# Polar metabolites in fresh cerebrospinal fluid of adult female CD-1 mice

Cerebrospinal fluid was drawn from the cisterna magna of adult female CD-1 mice, at least three months old, and analysed without freezing. Metabolites were extracted and measured with a targeted HILIC LC-MS panel of about 200 polar compounds from central carbon metabolism. The work belongs to a study developing methods to measure thyroid hormones and related metabolism in small volumes of CSF.

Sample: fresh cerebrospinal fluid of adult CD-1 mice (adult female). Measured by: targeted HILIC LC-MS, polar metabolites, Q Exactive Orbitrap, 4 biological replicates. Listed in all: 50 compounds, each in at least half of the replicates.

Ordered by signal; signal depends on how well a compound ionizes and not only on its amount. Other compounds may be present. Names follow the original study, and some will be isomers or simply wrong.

• Creatine
• Glutamine
• Nicotinamide
• myo-Inositol
• Threonine
• Pantothenic acid
• N-Acetylglutamine
• Alanine
• Methionine
• Pseudouridine
• Allantoin
• Mevalonic acid
• Cytosine
• 3-Hydroxyisobutyric acid
• Cytidine
• 3-Methyl-2-oxopentanoic acid
• Phosphocreatine
• N-alpha-Acetyllysine
• Fumaric acid
• Uracil
• 5'-Methylthioadenosine
• Homocysteine sulfinic acid
• 3-Hydroxybutyric acid
• 2-Oxoisovaleric acid
• 1-Methylnicotinamide
• Thymine
• Deoxycytidine
• Pyruvic acid
• Thymidine
• Homocitrulline
• Uridine
• 3-Ureidopropionic acid
• Pipecolic acid
• Phosphoethanolamine
• S-Adenosylmethionine
• N-Formylmethionine
• CAR 4:0
• Argininosuccinic acid
• Biotin
• Kynurenine
• Glucose 6-phosphate
• N-Acetylornithine
• Glycerol 3-phosphate
• CAR 3:0: seen in 3 of 4
• Glutathione disulfide
• gamma-Glutamylalanine
• AMP
• Cystine
• Ureidosuccinic acid
• UMP: seen in 2 of 4

Creatine and glutamine give by far the strongest signals, followed by nicotinamide and myo-inositol. This fits glutamine's role as a carrier of nitrogen out of the brain and the high creatine and inositol content of brain fluids. Signal intensity depends on how well each compound ionizes, so ranks between different compounds are only a rough guide to concentration.